Proteome of regulatory T cells sorted from healthy human blood (1 to 386 of 3094)

Regulatory T cells were sorted by flow cytometry from the blood of healthy adults as CD3+CD4+ cells with high CD25 and low CD127. Regulatory T cells restrain immune responses and depend on the transcription factor FOXP3. Whole-cell lysates were measured by label-free shotgun proteomics.

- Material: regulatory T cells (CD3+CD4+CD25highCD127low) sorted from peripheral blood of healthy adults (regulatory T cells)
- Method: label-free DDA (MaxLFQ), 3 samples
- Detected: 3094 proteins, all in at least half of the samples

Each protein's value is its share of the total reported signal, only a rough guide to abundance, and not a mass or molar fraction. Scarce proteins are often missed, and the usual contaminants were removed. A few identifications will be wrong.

ACTB (Actin, cytoplasmic 1): 5.9%; H4C1 (Histone H4): 3.7%; H2BC12L/H2BC4/H2BC12/… (Histone H2B type F-S): 3.1%; MYH9 (Myosin-9): 2.4%; H2AC20/H2AC18 (Histone H2A type 2-C): 2.2%; VIM (Vimentin): 2.2%; H3-3A (Histone H3.3): 1.6%; H1-2 (Histone H1.2): 1.6%; FLNA (Filamin-A): 1.1%.
GAPDH (Glyceraldehyde-3-phosphate dehydrogenase): 1.1%; LCP1 (Plastin-2): 1.1%; ENO1 (Alpha-enolase): 0.99%; CORO1A (Coronin-1A): 0.99%; AHNAK (Neuroblast differentiation-associated protein AHNAK): 0.92%; PPIA (Peptidyl-prolyl cis-trans isomerase A): 0.92%; TMSB4X (Thymosin beta-4): 0.91%; PFN1 (Profilin-1): 0.78%; ANXA6 (Annexin A6): 0.74%.
PKM (Pyruvate kinase PKM): 0.64%; PGK1 (Phosphoglycerate kinase 1): 0.57%; TPI1 (Triosephosphate isomerase): 0.56%; EEF1A1/EEF1A1P5 (Elongation factor 1-alpha 1): 0.53%; LMNB1 (Lamin-B1): 0.53%; HSPA8 (Heat shock cognate 71 kDa protein): 0.52%; ANXA2/ANXA2P2 (Annexin A2): 0.52%; MSN (Moesin): 0.51%; CALM3/CALM2/CALM1 (Calmodulin-3): 0.51%.
CFL1 (Cofilin-1): 0.5%; TUBB4B (Tubulin beta-4B chain): 0.5%; YWHAZ (14-3-3 protein zeta/delta): 0.5%; LDHB (L-lactate dehydrogenase B chain): 0.47%; LMNA (Prelamin-A/C): 0.46%; H1-5 (Histone H1.5): 0.46%; ARHGDIB (Rho GDP-dissociation inhibitor 2): 0.45%; ALDOA (Fructose-bisphosphate aldolase A): 0.44%; TUBA1A/TUBA3E (Tubulin alpha-1A chain): 0.44%.
HNRNPU (Heterogeneous nuclear ribonucleoprotein U): 0.44%; HNRNPA2B1 (Heterogeneous nuclear ribonucleoproteins A2/B1): 0.44%; EEF2 (Elongation factor 2): 0.43%; HMGB1/HMGB1P1 (High mobility group protein B1): 0.42%; PLEC (Plectin): 0.38%; CAP1 (Adenylyl cyclase-associated protein 1): 0.37%; ATP5F1B (ATP synthase F(1) complex subunit beta, mitochondrial): 0.37%; NCL (Nucleolin): 0.37%; CSE1L (Exportin-2): 0.36%.
TLN1 (Talin-1): 0.36%; HSP90AA1 (Heat shock protein HSP 90-alpha): 0.35%; ATP5F1A (ATP synthase F(1) complex subunit alpha, mitochondrial): 0.35%; SAMHD1 (Deoxynucleoside triphosphate triphosphohydrolase SAMHD1): 0.35%; HMGB2 (High mobility group protein B2): 0.32%; S100A4 (Protein S100-A4): 0.32%; HNRNPK (Heterogeneous nuclear ribonucleoprotein K): 0.32%; XRCC6 (X-ray repair cross-complementing protein 6): 0.31%; PRDX1 (Peroxiredoxin-1): 0.3%.
RAC2 (Ras-related C3 botulinum toxin substrate 2): 0.3%; ACTN4 (Alpha-actinin-4): 0.29%; LDHA (L-lactate dehydrogenase A chain): 0.29%; MYL6 (Myosin light polypeptide 6): 0.28%; XRCC5 (X-ray repair cross-complementing protein 5): 0.27%; IQGAP1 (Ras GTPase-activating-like protein IQGAP1): 0.27%; TKT (Transketolase): 0.26%; HNRNPM (Heterogeneous nuclear ribonucleoprotein M): 0.26%; LSP1 (Lymphocyte-specific protein 1): 0.25%.
TAGLN2 (Transgelin-2): 0.25%; ACTBL2 (Beta-actin-like protein 2): 0.25%; UBA1 (Ubiquitin-like modifier-activating enzyme 1): 0.24%; H2BC21/H2BC11/H2BC3 (Histone H2B type 2-E): 0.24%; WDR1 (WD repeat-containing protein 1): 0.23%; PARP1 (Poly [ADP-ribose] polymerase 1): 0.23%; HCLS1 (Hematopoietic lineage cell-specific protein): 0.22%; PTPRC (Receptor-type tyrosine-protein phosphatase C): 0.22%; HNRNPA1/HNRNPA1L2 (Heterogeneous nuclear ribonucleoprotein A1): 0.22%.
HNRNPD (Heterogeneous nuclear ribonucleoprotein D0): 0.22%; TMSB10 (Thymosin beta-10): 0.21%; PGAM1 (Phosphoglycerate mutase 1): 0.21%; TMPO (Lamina-associated polypeptide 2, isoforms beta/gamma): 0.21%; TPM4 (Tropomyosin alpha-4 chain): 0.2%; VCP (Transitional endoplasmic reticulum ATPase): 0.2%; ACTR3 (Actin-related protein 3): 0.2%; EZR (Ezrin): 0.2%; HP1BP3 (Heterochromatin protein 1-binding protein 3): 0.2%.
HNRNPC (Heterogeneous nuclear ribonucleoproteins C1/C2): 0.19%; PRKDC (DNA-dependent protein kinase catalytic subunit): 0.19%; HSPD1 (60 kDa heat shock protein, mitochondrial): 0.19%; PTMA (Prothymosin alpha): 0.19%; ANXA1 (Annexin A1): 0.18%; COTL1 (Coactosin-like protein): 0.18%; YWHAB (14-3-3 protein beta/alpha): 0.18%; NUMA1 (Nuclear mitotic apparatus protein 1): 0.18%; MDH2 (Malate dehydrogenase, mitochondrial): 0.18%.
SPTAN1 (Spectrin alpha chain, non-erythrocytic 1): 0.18%; MACROH2A1 (Core histone macro-H2A.1): 0.17%; PDIA3 (Protein disulfide-isomerase A3): 0.17%; H2AC6/H2AC25/H2AC4 (Histone H2A type 1-C): 0.17%; PEBP1 (Phosphatidylethanolamine-binding protein 1): 0.17%; SPTBN1 (Spectrin beta chain, non-erythrocytic 1): 0.16%; SFPQ (Splicing factor, proline- and glutamine-rich): 0.16%; ARPC1B (Actin-related protein 2/3 complex subunit 1B): 0.16%; HSPA1B/HSPA1A (Heat shock 70 kDa protein 1B): 0.16%.
MYO1G (Unconventional myosin-Ig): 0.16%; HNRNPA3 (Heterogeneous nuclear ribonucleoprotein A3): 0.16%; DDX17 (Probable ATP-dependent RNA helicase DDX17): 0.15%; HSPA5 (Endoplasmic reticulum chaperone BiP): 0.15%; MDH1 (Malate dehydrogenase, cytoplasmic): 0.15%; TALDO1 (Transaldolase): 0.15%; RPS27A/UBA52/UBB/… (Ubiquitin-ribosomal protein eS31 fusion protein): 0.15%; PTBP1 (Polypyrimidine tract-binding protein 1): 0.15%; RAN (GTP-binding nuclear protein Ran): 0.15%.
CLTC (Clathrin heavy chain 1): 0.15%; HNRNPL (Heterogeneous nuclear ribonucleoprotein L): 0.15%; ANXA5 (Annexin A5): 0.15%; HSP90AB1 (Heat shock protein HSP 90-beta): 0.14%; TUBB (Tubulin beta chain): 0.14%; H1-10 (Histone H1.10): 0.14%; PCBP1 (Poly(rC)-binding protein 1): 0.14%; GPI (Glucose-6-phosphate isomerase): 0.14%; GLUD1/GLUD2 (Glutamate dehydrogenase 1, mitochondrial): 0.14%.
RPSA (Small ribosomal subunit protein uS2): 0.13%; PSME1 (Proteasome activator complex subunit 1): 0.13%; EVL (Ena/VASP-like protein): 0.13%; ARHGDIA (Rho GDP-dissociation inhibitor 1): 0.13%; LMNB2 (Lamin-B2): 0.13%; RPL4 (Large ribosomal subunit protein uL4): 0.13%; MYL12A/MYL12B/MYL9 (Myosin regulatory light chain 12A): 0.12%; PARK7 (Parkinson disease protein 7): 0.12%; GANAB (Neutral alpha-glucosidase AB): 0.12%.
TPM3 (Tropomyosin alpha-3 chain): 0.12%; SUN2 (SUN domain-containing protein 2): 0.12%; PSME2 (Proteasome activator complex subunit 2): 0.12%; HSPE1 (10 kDa heat shock protein, mitochondrial): 0.12%; ILF3 (Interleukin enhancer-binding factor 3): 0.12%; SOD1 (Superoxide dismutase [Cu-Zn]): 0.12%; IL16 (Pro-interleukin-16): 0.12%; HNRNPH1 (Heterogeneous nuclear ribonucleoprotein H): 0.11%; DHX9 (ATP-dependent RNA helicase A): 0.11%.
RPS3A (Small ribosomal subunit protein eS1): 0.11%; ARPC2 (Actin-related protein 2/3 complex subunit 2): 0.11%; SH3BGRL3 (SH3 domain-binding glutamic acid-rich-like protein 3): 0.11%; CDC42 (Cell division control protein 42 homolog): 0.11%; RACK1 (Small ribosomal subunit protein RACK1): 0.11%; NONO (Non-POU domain-containing octamer-binding protein): 0.11%; ACTR2 (Actin-related protein 2): 0.11%; S100A6 (Protein S100-A6): 0.11%; DYNC1H1 (Cytoplasmic dynein 1 heavy chain 1): 0.11%.
SYNCRIP (Heterogeneous nuclear ribonucleoprotein Q): 0.11%; GDI2 (Rab GDP dissociation inhibitor beta): 0.11%; CLIC1 (Chloride intracellular channel protein 1): 0.11%; PRDX2 (Peroxiredoxin-2): 0.11%; NUP205 (Nuclear pore complex protein Nup205): 0.1%; ATIC (Bifunctional purine biosynthesis protein ATIC): 0.1%; DDX39B (Spliceosome RNA helicase DDX39B): 0.1%; CCT2 (T-complex protein 1 subunit beta): 0.1%; RPS3 (Small ribosomal subunit protein uS3): 0.1%.
MECP2 (Methyl-CpG-binding protein 2): 0.1%; RPLP2 (Large ribosomal subunit protein P2): 0.1%; RPL7A (Large ribosomal subunit protein eL8): 0.1%; EIF4A1 (Eukaryotic initiation factor 4A-I): 0.1%; CAPZB (F-actin-capping protein subunit beta): 0.098%; RBMX (RNA-binding motif protein, X chromosome): 0.098%; SH3KBP1 (SH3 domain-containing kinase-binding protein 1): 0.097%; LASP1 (LIM and SH3 domain protein 1): 0.096%; RPL7 (Large ribosomal subunit protein uL30): 0.095%.
ESYT1 (Extended synaptotagmin-1): 0.094%; CAPZA1 (F-actin-capping protein subunit alpha-1): 0.094%; CCT8 (T-complex protein 1 subunit theta): 0.094%; APEX1 (DNA repair nuclease/redox regulator APEX1): 0.094%; ARPC4 (Actin-related protein 2/3 complex subunit 4): 0.092%; TUFM (Elongation factor Tu, mitochondrial): 0.092%; PRDX6 (Peroxiredoxin-6): 0.088%; RPS13 (Small ribosomal subunit protein uS15): 0.088%; FUBP1 (Far upstream element-binding protein 1): 0.088%.
ALB (Albumin): 0.087%; CCT3 (T-complex protein 1 subunit gamma): 0.087%; RPLP0/RPLP0P6 (Large ribosomal subunit protein uL10): 0.087%; HK1 (Hexokinase-1): 0.086%; SUB1 (Activated RNA polymerase II transcriptional coactivator p15): 0.086%; HSPA9 (Stress-70 protein, mitochondrial): 0.085%; MATR3 (Matrin-3): 0.085%; NHERF1 (Na(+)/H(+) exchange regulatory cofactor NHE-RF1): 0.085%; CS (Citrate synthase, mitochondrial): 0.084%.
LGALS1 (Galectin-1): 0.084%; HNRNPR (Heterogeneous nuclear ribonucleoprotein R): 0.084%; CALR (Calreticulin): 0.083%; PA2G4 (Proliferation-associated protein 2G4): 0.083%; RPL6 (Large ribosomal subunit protein eL6): 0.083%; GIMAP4 (GTPase IMAP family member 4): 0.082%; CNN2 (Calponin-2): 0.082%; STAT1 (Signal transducer and activator of transcription 1-alpha/beta): 0.081%; SERPINB9 (Serpin B9): 0.081%.
SLC25A6 (ADP/ATP translocase 3): 0.081%; ARPC3 (Actin-related protein 2/3 complex subunit 3): 0.081%; PPIB (Peptidyl-prolyl cis-trans isomerase B): 0.08%; GNAI2 (Guanine nucleotide-binding protein G(i) subunit alpha-2): 0.08%; RPS8 (Small ribosomal subunit protein eS8): 0.08%; SET (Protein SET): 0.08%; ACO2 (Aconitate hydratase, mitochondrial): 0.079%; GSTK1 (Glutathione S-transferase kappa 1): 0.079%; H1-3 (Histone H1.3): 0.079%.
CCT6A (T-complex protein 1 subunit zeta): 0.078%; EHD1 (EH domain-containing protein 1): 0.078%; RPS2 (Small ribosomal subunit protein uS5): 0.078%; P4HB (Protein disulfide-isomerase): 0.077%; NPM1 (Nucleophosmin): 0.076%; UGP2 (UTP--glucose-1-phosphate uridylyltransferase): 0.076%; EIF3A (Eukaryotic translation initiation factor 3 subunit A): 0.076%; SEPTIN7 (Septin-7): 0.074%; ARHGEF1 (Rho guanine nucleotide exchange factor 1): 0.074%.
HDGF (Hepatoma-derived growth factor): 0.074%; H2AZ2/H2AZ1 (Histone H2A.V): 0.073%; HADHA (Trifunctional enzyme subunit alpha, mitochondrial): 0.073%; PFKL (ATP-dependent 6-phosphofructokinase, liver type): 0.073%; FERMT3 (Fermitin family homolog 3): 0.073%; SEPTIN9 (Septin-9): 0.073%; CCT4 (T-complex protein 1 subunit delta): 0.072%; PPP2R1A (Serine/threonine-protein phosphatase 2A 65 kDa regulatory subunit A alpha isoform): 0.072%; S100A11 (Protein S100-A11): 0.072%.
RPL13 (Large ribosomal subunit protein eL13): 0.072%; RPS19 (Small ribosomal subunit protein eS19): 0.071%; PTPN6 (Tyrosine-protein phosphatase non-receptor type 6): 0.071%; RPS7 (Small ribosomal subunit protein eS7): 0.071%; IQGAP2 (Ras GTPase-activating-like protein IQGAP2): 0.07%; DBI (Acyl-CoA-binding protein): 0.07%; RPS4X (Small ribosomal subunit protein eS4, X isoform): 0.069%; TCP1 (T-complex protein 1 subunit alpha): 0.069%; SF3B1 (Splicing factor 3B subunit 1): 0.069%.
NOP56 (Nucleolar protein 56): 0.069%; SF3B2 (Splicing factor 3B subunit 2): 0.069%; ARPC5 (Actin-related protein 2/3 complex subunit 5): 0.068%; HLA-A (HLA class I histocompatibility antigen, A alpha chain): 0.068%; RPL5 (Large ribosomal subunit protein uL18): 0.068%; SRSF1 (Serine/arginine-rich splicing factor 1): 0.068%; RPS11 (Small ribosomal subunit protein uS17): 0.068%; ARF1/ARF3 (ADP-ribosylation factor 1): 0.067%; GMFG (Glia maturation factor gamma): 0.067%.
CANX (Calnexin): 0.067%; PHB2 (Prohibitin-2): 0.067%; KPNB1 (Importin subunit beta-1): 0.067%; PRPF8 (Pre-mRNA-processing-splicing factor 8): 0.067%; FBL (rRNA 2'-O-methyltransferase fibrillarin): 0.066%; STIP1 (Stress-induced-phosphoprotein 1): 0.066%; SQOR (Sulfide:quinone oxidoreductase, mitochondrial): 0.066%; HNRNPUL2 (Heterogeneous nuclear ribonucleoprotein U-like protein 2): 0.066%; CAST (Calpastatin): 0.066%.
RPS9 (Small ribosomal subunit protein uS4): 0.065%; ACTN1 (Alpha-actinin-1): 0.065%; RPS5 (Small ribosomal subunit protein uS7): 0.065%; RNF213 (E3 ubiquitin-protein ligase RNF213): 0.065%; TES (Testin): 0.065%; TWF2 (Twinfilin-2): 0.065%; IDH2 (Isocitrate dehydrogenase [NADP], mitochondrial): 0.064%; CCT5 (T-complex protein 1 subunit epsilon): 0.064%; KHSRP (Far upstream element-binding protein 2): 0.063%.
PRPF19 (Pre-mRNA-processing factor 19): 0.063%; PHB1 (Prohibitin 1): 0.063%; CCT7 (T-complex protein 1 subunit eta): 0.063%; ALDOC (Fructose-bisphosphate aldolase C): 0.063%; ATP5PO (ATP synthase peripheral stalk subunit OSCP, mitochondrial): 0.063%; CRIP1 (Cysteine-rich protein 1): 0.063%; NOP58 (Nucleolar protein 58): 0.062%; SRSF3 (Serine/arginine-rich splicing factor 3): 0.062%; H1-4 (Histone H1.4): 0.062%.
RAP1B/RAP1BL (Ras-related protein Rap-1b): 0.062%; PRDX3 (Thioredoxin-dependent peroxide reductase, mitochondrial): 0.062%; HSD17B10 (3-hydroxyacyl-CoA dehydrogenase type-2): 0.061%; GLOD4 (Glyoxalase domain-containing protein 4): 0.061%; RPL8 (Large ribosomal subunit protein uL2): 0.061%; RPS18 (Small ribosomal subunit protein uS13): 0.061%; EEF1G (Elongation factor 1-gamma): 0.06%; ANP32B (Acidic leucine-rich nuclear phosphoprotein 32 family member B): 0.06%; SNRNP200 (U5 small nuclear ribonucleoprotein 200 kDa helicase): 0.06%.
ILF2 (Interleukin enhancer-binding factor 2): 0.06%; MVP (Major vault protein): 0.059%; IFI16 (Gamma-interferon-inducible protein 16): 0.059%; NAP1L4 (Nucleosome assembly protein 1-like 4): 0.059%; FMNL1 (Formin-like protein 1): 0.058%; GSTP1 (Glutathione S-transferase P): 0.058%; TRIM28 (Transcription intermediary factor 1-beta): 0.058%; CCAR2 (Cell cycle and apoptosis regulator protein 2): 0.058%; GOT2 (Aspartate aminotransferase, mitochondrial): 0.058%.
PABPC1 (Polyadenylate-binding protein 1): 0.058%; ACTC1/ACTG2/ACTA1/… (Actin, alpha cardiac muscle 1): 0.057%; RPS6 (Small ribosomal subunit protein eS6): 0.057%; SRP14 (Signal recognition particle 14 kDa protein): 0.057%; HSP90B1 (Endoplasmin): 0.057%; HNRNPF (Heterogeneous nuclear ribonucleoprotein F): 0.057%; RPS14 (Small ribosomal subunit protein uS11): 0.056%; ANXA7 (Annexin A7): 0.056%; RPL3 (Large ribosomal subunit protein uL3): 0.056%.
PSIP1 (PC4 and SFRS1-interacting protein): 0.056%; ANXA11 (Annexin A11): 0.056%; TPR (Nucleoprotein TPR): 0.056%; ARHGAP25 (Rho GTPase-activating protein 25): 0.056%; RPL17 (Large ribosomal subunit protein uL22): 0.055%; DIAPH1 (Protein diaphanous homolog 1): 0.055%; OGDH (2-oxoglutarate dehydrogenase complex component E1): 0.055%; CSTB (Cystatin-B): 0.055%; RHOA/RHOC (Transforming protein RhoA): 0.055%.
LTA4H (Leukotriene A-4 hydrolase): 0.055%; S100A10 (Protein S100-A10): 0.054%; HNRNPA0 (Heterogeneous nuclear ribonucleoprotein A0): 0.054%; DGKA (Diacylglycerol kinase alpha): 0.054%; APRT (Adenine phosphoribosyltransferase): 0.054%; SLC25A3 (Solute carrier family 25 member 3): 0.054%; SEPTIN1 (Septin-1): 0.054%; RPS12 (Small ribosomal subunit protein eS12): 0.054%; SRSF7 (Serine/arginine-rich splicing factor 7): 0.053%.
SERBP1 (SERPINE1 mRNA-binding protein 1): 0.053%; ANP32A (Acidic leucine-rich nuclear phosphoprotein 32 family member A): 0.053%; CORO7 (Coronin-7): 0.053%; RPL12 (Large ribosomal subunit protein uL11): 0.053%; STK4 (Serine/threonine-protein kinase 4): 0.053%; RPL10 (Large ribosomal subunit protein uL16): 0.052%; GSR (Glutathione reductase, mitochondrial): 0.052%; RPL10A (Large ribosomal subunit protein uL1): 0.052%; RPL21 (Large ribosomal subunit protein eL21): 0.052%.
DPYSL2 (Dihydropyrimidinase-related protein 2): 0.052%; PGM2 (Phosphopentomutase): 0.052%; TUBB8 (Tubulin beta-8 chain): 0.052%; RALY (RNA-binding protein Raly): 0.051%; NME2/NME2P1 (Nucleoside diphosphate kinase B): 0.051%; PAK2 (Serine/threonine-protein kinase PAK 2): 0.051%; ALYREF (THO complex subunit 4): 0.05%; EIF5A/EIF5AL1 (Eukaryotic translation initiation factor 5A-1): 0.05%; SSBP1 (Single-stranded DNA-binding protein, mitochondrial): 0.05%.
AK2 (Adenylate kinase 2, mitochondrial): 0.05%; MAP4 (Microtubule-associated protein 4): 0.05%; RPS16 (Small ribosomal subunit protein uS9): 0.05%; CSK (Tyrosine-protein kinase CSK): 0.05%; RPS17 (Small ribosomal subunit protein eS17): 0.049%; SEPTIN6 (Septin-6): 0.049%; GIMAP1 (GTPase IMAP family member 1): 0.049%; ABRACL (Costars family protein ABRACL): 0.049%; CAND1 (Cullin-associated NEDD8-dissociated protein 1): 0.048%.
PPP1CA (Serine/threonine-protein phosphatase PP1-alpha catalytic subunit): 0.048%; RPL18 (Large ribosomal subunit protein eL18): 0.048%; HCFC1 (Host cell factor 1): 0.048%; UBE2N/UBE2NL (Ubiquitin-conjugating enzyme E2 N): 0.048%; SSB (Lupus La protein): 0.048%; SARS1 (Serine--tRNA ligase, cytoplasmic): 0.048%; LCK (Tyrosine-protein kinase Lck): 0.048%; EIF4H (Eukaryotic translation initiation factor 4H): 0.048%; FLNB (Filamin-B): 0.047%.
TUBA4A (Tubulin alpha-4A chain): 0.047%; SND1 (Staphylococcal nuclease domain-containing protein 1): 0.047%; HNRNPUL1 (Heterogeneous nuclear ribonucleoprotein U-like protein 1): 0.047%; EEF1D (Elongation factor 1-delta): 0.047%; SF3A1 (Splicing factor 3A subunit 1): 0.047%; PDCD6IP (Programmed cell death 6-interacting protein): 0.047%; DECR1 (2,4-dienoyl-CoA reductase [(3E)-enoyl-CoA-producing], mitochondrial): 0.046%; RPL34 (Large ribosomal subunit protein eL34): 0.046%; SARNP (SAP domain-containing ribonucleoprotein): 0.046%.
RBM3 (RNA-binding protein 3): 0.046%; SERPINB1 (Leukocyte elastase inhibitor): 0.046%; RPS25 (Small ribosomal subunit protein eS25): 0.046%; RPL15 (Large ribosomal subunit protein eL15): 0.046%; DOCK2 (Dedicator of cytokinesis protein 2): 0.046%; MT-CO2 (Cytochrome c oxidase subunit 2): 0.045%; ALDH9A1 (4-trimethylaminobutyraldehyde dehydrogenase): 0.045%; SHMT2 (Serine hydroxymethyltransferase, mitochondrial): 0.045%; SEPTIN2 (Septin-2): 0.045%.
TRAF3IP3 (TRAF3-interacting JNK-activating modulator): 0.045%; RPL22 (Large ribosomal subunit protein eL22): 0.045%; UQCRC1 (Cytochrome b-c1 complex subunit 1, mitochondrial): 0.045%; LBR (Delta(14)-sterol reductase LBR): 0.045%; HADHB (Trifunctional enzyme subunit beta, mitochondrial): 0.045%; SH3BGRL (Adapter SH3BGRL): 0.045%; SMC1A (Structural maintenance of chromosomes protein 1A): 0.044%; MTHFD1 (C-1-tetrahydrofolate synthase, cytoplasmic): 0.044%; YWHAE (14-3-3 protein epsilon): 0.044%.
CBX3 (Chromobox protein homolog 3): 0.044%; DDX5 (Probable ATP-dependent RNA helicase DDX5): 0.044%; GNB1 (Guanine nucleotide-binding protein G(I)/G(S)/G(T) subunit beta-1): 0.044%; MAPRE1 (Microtubule-associated protein RP/EB family member 1): 0.044%; DBNL (Drebrin-like protein): 0.044%; RECQL (ATP-dependent DNA helicase Q1): 0.044%; STK10 (Serine/threonine-protein kinase 10): 0.043%; DDX1 (ATP-dependent RNA helicase DDX1): 0.043%; HNRNPDL (Heterogeneous nuclear ribonucleoprotein D-like): 0.043%.
ARHGAP45 (Rho GTPase-activating protein 45): 0.043%; RPA1 (Replication protein A 70 kDa DNA-binding subunit): 0.043%; DHX15 (ATP-dependent RNA helicase DHX15): 0.043%; USP5 (Ubiquitin carboxyl-terminal hydrolase 5): 0.043%; VASP (Vasodilator-stimulated phosphoprotein): 0.043%; SF3B3 (Splicing factor 3B subunit 3): 0.043%; HSPA4 (Heat shock 70 kDa protein 4): 0.043%; RPL14 (Large ribosomal subunit protein eL14): 0.043%.

The most abundant proteins are actin, histones, myosin-9, vimentin and the lymphocyte cytoskeletal proteins plastin-2 and coronin-1A. Lamin A/C, annexin A2, S100-A4 and SAMHD1 also rank highly. S100-A4 and lamin A/C are usually more abundant in memory-like than in naive T cells.